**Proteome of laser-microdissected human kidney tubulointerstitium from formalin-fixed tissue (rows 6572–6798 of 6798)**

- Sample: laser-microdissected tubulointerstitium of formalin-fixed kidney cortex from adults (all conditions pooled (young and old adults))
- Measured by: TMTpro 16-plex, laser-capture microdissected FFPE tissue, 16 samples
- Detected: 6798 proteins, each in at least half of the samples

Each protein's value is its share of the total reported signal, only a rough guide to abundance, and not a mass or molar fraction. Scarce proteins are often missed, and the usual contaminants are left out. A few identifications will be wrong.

Integrator complex subunit 14 (INTS14): 3.3 ppm; E3 ubiquitin-protein ligase MIB1 (MIB1): 3.3 ppm; Zinc finger protein 208 (ZNF208): 3.3 ppm; Cytochrome P450 1B1 (CYP1B1): 3.3 ppm; BICD family-like cargo adapter 1 (BICDL1): 3.3 ppm; Syntaxin-2 (STX2): 3.2 ppm; Sialin (SLC17A5): 3.2 ppm; Cadherin-3 (CDH3): 3.2 ppm; Serine/threonine-protein kinase WNK4 (WNK4): 3.2 ppm; NADH dehydrogenase [ubiquinone] 1 subunit C1, mitochondrial (NDUFC1): 3.2 ppm; Calcium-dependent secretion activator 2 (CADPS2): 3.2 ppm; SPRY domain-containing protein 7 (SPRYD7): 3.2 ppm; Integrator complex subunit 9 (INTS9): 3.2 ppm; Oxysterol-binding protein-related protein 11 (OSBPL11): 3.1 ppm; Mothers against decapentaplegic homolog 3 (SMAD3/SMAD9): 3.1 ppm; E3 ubiquitin-protein ligase RNF25 (RNF25): 3.1 ppm; Cadherin-9 (CDH9): 3.1 ppm.
DNA fragmentation factor subunit beta (DFFB): 3.1 ppm; Ubiquinol-cytochrome-c reductase complex assembly factor 3 (UQCC3): 3.1 ppm; Apoptosis-stimulating of p53 protein 1 (PPP1R13B): 3.1 ppm; ATP-binding cassette sub-family C member 9 (ABCC9): 3.1 ppm; DNA-3-methyladenine glycosylase (MPG): 3.1 ppm; E3 ubiquitin-protein ligase ARIH2 (ARIH2): 3 ppm; Myosin-8 (MYH8): 3 ppm; Vimentin-type intermediate filament-associated coiled-coil protein (VMAC): 3 ppm; Ras-related and estrogen-regulated growth inhibitor (RERG): 3 ppm; E3 SUMO-protein ligase PIAS1 (PIAS1/PIAS2): 3 ppm; Intraflagellar transport protein 20 homolog (IFT20): 3 ppm; Centrosome-associated protein CEP250 (CEP250): 2.9 ppm; Rho guanine nucleotide exchange factor 11 (ARHGEF11): 2.9 ppm; Zinc finger protein 860 (ZNF860/ZKSCAN7): 2.9 ppm; UPF0729 protein C18orf32 (C18orf32): 2.9 ppm; tRNA (guanine-N(7)-)-methyltransferase non-catalytic subunit WDR4 (WDR4): 2.9 ppm; Histone-lysine N-methyltransferase EHMT2 (EHMT2): 2.9 ppm.
DnaJ homolog subfamily C member 25 (DNAJC25): 2.9 ppm; ETS domain-containing transcription factor ERF (ERF): 2.9 ppm; WD repeat-containing protein 47 (WDR47): 2.8 ppm; CREB-regulated transcription coactivator 3 (CRTC3): 2.8 ppm; Headcase protein homolog (HECA): 2.8 ppm; NFX1-type zinc finger-containing protein 1 (ZNFX1): 2.8 ppm; Immunoglobulin lambda constant 7 (IGLC7): 2.8 ppm; Transmembrane protein 106A (TMEM106A): 2.8 ppm; Thioredoxin domain-containing protein 15 (TXNDC15): 2.8 ppm; Protein FAM83F (FAM83F): 2.8 ppm; Mediator of RNA polymerase II transcription subunit 13 (MED13): 2.8 ppm; Nuclear receptor coactivator 2 (NCOA2): 2.8 ppm; Synapsin-2 (SYN2): 2.8 ppm; Bystin (BYSL): 2.8 ppm; Mitochondrial protein C2orf69 (C2orf69): 2.7 ppm; THAP domain-containing protein 5 (THAP5): 2.7 ppm; Glutaminyl-peptide cyclotransferase (QPCT): 2.7 ppm.
Ataxin-1-like (ATXN1L): 2.7 ppm; AP-5 complex subunit beta-1 (AP5B1): 2.7 ppm; Protein arginine N-methyltransferase 9 (PRMT9): 2.7 ppm; MAGUK p55 subfamily member 2 (MPP2): 2.7 ppm; Uncharacterized protein C3orf38 (C3orf38): 2.7 ppm; Peroxisome assembly protein 26 (PEX26): 2.7 ppm; Tumor protein p53-inducible protein 11 (TP53I11): 2.7 ppm; PAN2-PAN3 deadenylation complex catalytic subunit PAN2 (PAN2): 2.7 ppm; (Lyso)-N-acylphosphatidylethanolamine lipase (ABHD4): 2.7 ppm; E3 ubiquitin-protein ligase MGRN1 (MGRN1): 2.7 ppm; Tumor necrosis factor ligand superfamily member 13 (TNFSF13): 2.7 ppm; Sarcoplasmic reticulum histidine-rich calcium-binding protein (HRC): 2.7 ppm; Phospholipid-transporting ATPase IA (ATP8A1): 2.7 ppm; Ubiquitin carboxyl-terminal hydrolase 16 (USP16): 2.6 ppm; SH3 domain-binding protein 2 (SH3BP2): 2.6 ppm; Zinc finger E-box-binding homeobox 2 (ZEB2): 2.6 ppm; Proto-oncogene c-Rel (REL): 2.6 ppm.
Protein Shroom3 (SHROOM3): 2.6 ppm; Cytochrome c oxidase assembly protein COX14 (COX14): 2.6 ppm; Glutaminase liver isoform, mitochondrial (GLS2): 2.6 ppm; Zinc-regulated GTPase metalloprotein activator 1E (ZNG1E/ZNG1C/ZNG1F/…): 2.5 ppm; Immunoglobulin kappa variable 2-30 (IGKV2-30): 2.5 ppm; Phosphatidylinositol 4-kinase beta (PI4KB): 2.5 ppm; Mediator of RNA polymerase II transcription subunit 15 (MED15): 2.5 ppm; DCN1-like protein 4 (DCUN1D4): 2.4 ppm; Paraneoplastic antigen-like protein 8B (PNMA8B): 2.4 ppm; Small integral membrane protein 1 (SMIM1): 2.4 ppm; Gamma-aminobutyric acid receptor-associated protein (GABARAP/GABARAPL1): 2.4 ppm; GTPase IMAP family member 7 (GIMAP7): 2.4 ppm; Transmembrane protein 256 (TMEM256): 2.4 ppm; Dimethyladenosine transferase (DIMT1): 2.4 ppm; Telomerase protein component 1 (TEP1): 2.4 ppm; Protein kinase C theta type (PRKCQ): 2.4 ppm; NTF2-related export protein 1 (NXT1/NXT2): 2.4 ppm.
Hydroxylysine kinase (HYKK): 2.4 ppm; Pro-neuropeptide Y (NPY): 2.4 ppm; DNA repair endonuclease XPF (ERCC4): 2.4 ppm; Ankyrin repeat and BTB/POZ domain-containing protein 2 (ABTB2): 2.3 ppm; Nucleolar protein 14 (NOP14): 2.3 ppm; Ribosomal oxygenase 2 (RIOX2): 2.3 ppm; Zinc finger and BTB domain-containing protein 7A (ZBTB7A): 2.3 ppm; CD99 antigen (CD99): 2.3 ppm; SWI/SNF-related matrix-associated actin-dependent regulator of chromatin subfamily D member 1 (SMARCD1): 2.3 ppm; Notchless protein homolog 1 (NLE1): 2.3 ppm; Zinc finger MYM-type protein 3 (ZMYM3): 2.2 ppm; Tetratricopeptide repeat protein 28 (TTC28): 2.2 ppm; Autophagy-related protein 2 homolog A (ATG2A): 2.2 ppm; Connector enhancer of kinase suppressor of ras 3 (CNKSR3/CNK3/IPCEF1): 2.2 ppm; Cell growth-regulating nucleolar protein (LYAR): 2.2 ppm; PRKCA-binding protein (PICK1): 2.2 ppm; Tripartite motif-containing protein 14 (TRIM14): 2.2 ppm.
Solute carrier family 2, facilitated glucose transporter member 4 (SLC2A4): 2.2 ppm; Nucleolar protein 11 (NOL11): 2.1 ppm; THAP domain-containing protein 11 (THAP11): 2.1 ppm; C2 domain-containing protein 2 (C2CD2): 2.1 ppm; DET1- and DDB1-associated protein 1 (DDA1): 2.1 ppm; Serine/threonine-protein kinase DCLK1 (DCLK1): 2.1 ppm; Leucine-rich repeat serine/threonine-protein kinase 2 (LRRK2): 2 ppm; Small membrane A-kinase anchor protein (C2orf88): 2 ppm; TNFAIP3-interacting protein 2 (TNIP2): 2 ppm; CCR4-NOT transcription complex subunit 6-like (CNOT6L): 2 ppm; Zinc finger protein 800 (ZNF800): 2 ppm; Ankyrin repeat and LEM domain-containing protein 2 (ANKLE2): 2 ppm; Nuclear distribution protein nudE-like 1 (NDEL1): 2 ppm; Insulin-like growth factor-binding protein 1 (IGFBP1): 1.9 ppm; Unconventional myosin-Vc (MYO5C): 1.9 ppm; Exostosin-like 2 (EXTL2): 1.9 ppm; RNA 3'-terminal phosphate cyclase-like protein (RCL1): 1.9 ppm.
E3 ubiquitin-protein ligase listerin (LTN1): 1.9 ppm; Very large A-kinase anchor protein (CRYBG3): 1.8 ppm; Serine/threonine-protein kinase SIK2 (SIK2): 1.8 ppm; Cytosolic carboxypeptidase 1 (AGTPBP1): 1.8 ppm; Nuclear factor related to kappa-B-binding protein (NFRKB): 1.8 ppm; MYND-type zinc finger-containing chromatin reader ZMYND8 (ZMYND8): 1.8 ppm; Histone deacetylase 11 (HDAC11): 1.8 ppm; Endonuclease III-like protein 1 (NTHL1): 1.7 ppm; Sodium-dependent glucose transporter 1 (MFSD4B): 1.7 ppm; Transcription termination factor 1, mitochondrial (MTERF1): 1.7 ppm; Leucine-rich repeat-containing protein 14 (LRRC14): 1.7 ppm; Tsukushi (TSKU): 1.7 ppm; Arf-GAP with SH3 domain, ANK repeat and PH domain-containing protein 3 (ASAP3): 1.7 ppm; Protein AATF (AATF): 1.7 ppm; Tubby-related protein 3 (TULP3): 1.7 ppm; Neuron navigator 2 (NAV2): 1.6 ppm; Acyl-CoA:lysophosphatidylglycerol acyltransferase 1 (LPGAT1): 1.6 ppm.
Peroxisomal membrane protein PMP34 (SLC25A17): 1.6 ppm; Histone-lysine N-methyltransferase MECOM (MECOM): 1.6 ppm; BTB/POZ domain-containing protein 2 (BTBD2): 1.6 ppm; tRNA (34-2'-O)-methyltransferase regulator WDR6 (WDR6): 1.6 ppm; ATPase MORC2 (MORC2): 1.6 ppm; Biogenesis of lysosome-related organelles complex 1 subunit 6 (BLOC1S6): 1.6 ppm; Protein crumbs homolog 2 (CRB2): 1.6 ppm; Ubiquitin carboxyl-terminal hydrolase 38 (USP38): 1.6 ppm; F-box/WD repeat-containing protein 8 (FBXW8): 1.5 ppm; DNA-directed RNA polymerase I subunit RPA2 (POLR1B): 1.5 ppm; Importin-11 (IPO11): 1.5 ppm; Protein phosphatase EYA3 (EYA3): 1.5 ppm; Testis-specific Y-encoded-like protein 5 (TSPYL5): 1.5 ppm; Mitogen-activated protein kinase kinase kinase kinase 2 (MAP4K2): 1.5 ppm; E3 ubiquitin-protein ligase rififylin (RFFL): 1.5 ppm; Voltage-gated potassium channel KCNC4 (KCNC4/KCNC3/KCNC2/…): 1.5 ppm; AP-4 complex subunit epsilon-1 (AP4E1): 1.5 ppm.
E3 ubiquitin-protein ligase parkin (PRKN): 1.5 ppm; Sphingolipid delta(4)-desaturase DES1 (DEGS1): 1.5 ppm; RNA-binding protein 33 (RBM33): 1.4 ppm; Thrombomodulin (THBD): 1.4 ppm; Nonsense-mediated mRNA decay factor SMG8 (SMG8): 1.4 ppm; Homeobox protein EMX1 (EMX1): 1.4 ppm; SR-related and CTD-associated factor 4 (SCAF4): 1.3 ppm; MICAL-like protein 2 (MICALL2): 1.3 ppm; Glutathione S-transferase C-terminal domain-containing protein (GSTCD): 1.3 ppm; Mitogen-activated protein kinase kinase kinase 6 (MAP3K6): 1.3 ppm; MAX gene-associated protein (MGA): 1.3 ppm; eIF-2-alpha kinase GCN2 (EIF2AK4): 1.3 ppm; Inactive carboxypeptidase-like protein X2 (CPXM2): 1.2 ppm; Intraflagellar transport protein 88 homolog (IFT88): 1.2 ppm; Proprotein convertase subtilisin/kexin type 9 (PCSK9): 1.2 ppm; Receptor-type tyrosine-protein phosphatase epsilon (PTPRE): 1.2 ppm; ATP-dependent RNA helicase DHX8 (DHX8): 1.1 ppm.
Zinc finger protein 384 (ZNF384): 1.1 ppm; Microtubule-associated serine/threonine-protein kinase 2 (MAST2): 1.1 ppm; Tyrosine-protein phosphatase non-receptor type 18 (PTPN18): 1.1 ppm; Armadillo-like helical domain-containing protein 3 (ARMH3): 1.1 ppm; Inhibitor of growth protein 1 (ING1): 1.1 ppm; Zinc finger HIT domain-containing protein 2 (ZNHIT2): 1.1 ppm; Transmembrane protein 88 (TMEM88): 1.1 ppm; Glycerophosphocholine phosphodiesterase GPCPD1 (GPCPD1): 1.1 ppm; Kinesin-like protein KIF20B (KIF20B): 1.1 ppm; Neurofilament light polypeptide (NEFL): 1 ppm; Probable ribosome biogenesis protein RLP24 (RSL24D1): 1 ppm; Collagen alpha-1(X) chain (COL10A1): 1 ppm; Stromal cell-derived factor 2 (SDF2): 1 ppm; Transmembrane and coiled-coil domain-containing protein 4 (TMCO4): 1 ppm; PAXIP1-associated glutamate-rich protein 1 (PAGR1): 1 ppm; Zinc finger CCHC-type and RNA-binding motif-containing protein 1 (ZCRB1): 0.98 ppm; Soluble scavenger receptor cysteine-rich domain-containing protein SSC5D (SSC5D): 0.89 ppm.
Alpha-tocopherol transfer protein (TTPA): 0.88 ppm; Germinal-center associated nuclear protein (MCM3AP): 0.87 ppm; Hephaestin (HEPH): 0.87 ppm; Upstream-binding protein 1 (UBP1): 0.86 ppm; Tripartite motif-containing protein 5 (TRIM5): 0.82 ppm; Guanine nucleotide-binding protein G(z) subunit alpha (GNAZ): 0.82 ppm; Something about silencing protein 10 (UTP3): 0.82 ppm; Probable ATP-dependent RNA helicase DDX10 (DDX10): 0.8 ppm; Motile sperm domain-containing protein 2 (MOSPD2): 0.79 ppm; Zinc finger protein 330 (ZNF330): 0.79 ppm; GATOR1 complex protein NPRL2 (NPRL2): 0.78 ppm; Succinate dehydrogenase assembly factor 1, mitochondrial (SDHAF1): 0.76 ppm; Guanylate-binding protein 7 (GBP7): 0.75 ppm; Atrial natriuretic peptide receptor 1 (NPR1): 0.75 ppm; 3',5'-cyclic-AMP phosphodiesterase 4D (PDE4D): 0.74 ppm; Solute carrier family 2, facilitated glucose transporter member 3 (SLC2A3/SLC2A14): 0.74 ppm; Probable E3 ubiquitin-protein ligase HERC1 (HERC1): 0.7 ppm.
E3 ubiquitin-protein ligase PDZRN3 (PDZRN3): 0.68 ppm; Type 2 phosphatidylinositol 4,5-bisphosphate 4-phosphatase (PIP4P2): 0.65 ppm; Transmembrane protein 50B (TMEM50B): 0.64 ppm; NADH dehydrogenase [ubiquinone] 1 beta subcomplex subunit 2, mitochondrial (NDUFB2): 0.64 ppm; Adhesion G protein-coupled receptor F5 (ADGRF5): 0.61 ppm; Epithelial splicing regulatory protein 1 (ESRP1): 0.61 ppm; Serine/threonine-protein kinase MRCK gamma (CDC42BPG): 0.61 ppm; Angiopoietin-related protein 2 (ANGPTL2): 0.59 ppm; Ubiquitin-conjugating enzyme E2 J2 (UBE2J2): 0.59 ppm; Cholesteryl ester transfer protein (CETP): 0.54 ppm; Tetratricopeptide repeat protein 5 (TTC5): 0.53 ppm; Phospholipid-transporting ATPase IF (ATP11B): 0.47 ppm; STING ER exit protein (STEEP1): 0.47 ppm; Ras GTPase-activating protein 3 (RASA3): 0.46 ppm; E3 ubiquitin-protein ligase RNF5 (RNF5): 0.44 ppm; Pleiotrophin (PTN): 0.42 ppm; Zinc finger protein 574 (ZNF574): 0.37 ppm.
17-beta-hydroxysteroid dehydrogenase type 2 (HSD17B2): 0.32 ppm; [Pyruvate dehydrogenase [acetyl-transferring]]-phosphatase 2, mitochondrial (PDP2): 0.25 ppm; Transmembrane protein 50A (TMEM50A): 0.23 ppm; Epsin-3 (EPN3): 0.2 ppm; 5-aminolevulinate synthase, non-specific, mitochondrial (ALAS1): 0.19 ppm; Reticulon-4 receptor-like 2 (RTN4RL2): 0.15 ppm.